**BT_3320 4-hydroxy-tetrahydrodipicolinate reductase in Bacteroides thetaiotaomicron**

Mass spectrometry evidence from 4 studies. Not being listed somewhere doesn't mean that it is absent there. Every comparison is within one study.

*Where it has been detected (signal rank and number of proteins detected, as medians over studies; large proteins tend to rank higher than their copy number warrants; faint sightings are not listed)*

  cultured cells (Bacteroides thetaiotaomicron with Agathobacter rectalis) [no. 470 of 2000 (1 study)]
  cultured cells [no. 560 of 1900 (4 studies, 490 to 680)]

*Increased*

  rokA deletion in ppGpp0 background vs ppGpp0 alone — whole cells of Bacteroides thetaiotaomicron VPI-5482 — 1.5x (n=6)